FKBP10 Peptidyl-prolyl cis-trans isomerase FKBP10, Bos taurus

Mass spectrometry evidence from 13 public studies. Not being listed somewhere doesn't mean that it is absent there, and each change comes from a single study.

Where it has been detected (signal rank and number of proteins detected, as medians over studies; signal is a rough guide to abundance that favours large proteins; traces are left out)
• granulosa cells [rank 71 of 4100 (1 study)]
• myoblasts [rank 270 of 4800 (1 study)]
• testis [rank 280 of 4400 (1 study)]
• corpus luteum [rank 320 of 1700 (1 study)]
• endometrial epithelial cells [rank 800 of 1700 (1 study)]
• cumulus cells [rank 910 of 2100 (1 study)]
• MDBK cells [rank 1100 of 3100 (1 study)]
• MDBK cells (Bos taurus with Caprine alphaherpesvirus 1) [rank 1200 of 3100 (1 study)]
• soft palate epithelial cells (Bos taurus with Foot-and-mouth disease virus) [rank 1300 of 2400 (1 study)]
• rumen epithelium [rank 1500 of 3000 (1 study)]
• arcuate nucleus [rank 2300 of 4300 (1 study)]

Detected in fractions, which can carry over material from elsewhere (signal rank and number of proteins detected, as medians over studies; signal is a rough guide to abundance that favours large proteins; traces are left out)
• bone, guanidine HCl extract [rank 110 of 620 (1 study)]
• endometrium, decellularized extracellular matrix [rank 570 of 1900 (1 study)]

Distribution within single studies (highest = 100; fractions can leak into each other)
• endometrium decellularized extracellular matrix 100, ovarian medulla decellularized extracellular matrix 58, ovarian cortex decellularized extracellular matrix 41, oviduct decellularized extracellular matrix 21

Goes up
• culture medium of knee articular cartilage explants from 1-2-week-old calves | mechanical injury vs uninjured | 2.1× (n=3)

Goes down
• corpus luteum of German Fleckvieh dairy cows | estrous cycle day 8-12 vs day 5-7 | 2.3× (n=8)

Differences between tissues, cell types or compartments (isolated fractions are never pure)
• Bos taurus decellularized extracellular matrix | endometrium vs oviduct | 4× higher (n=10)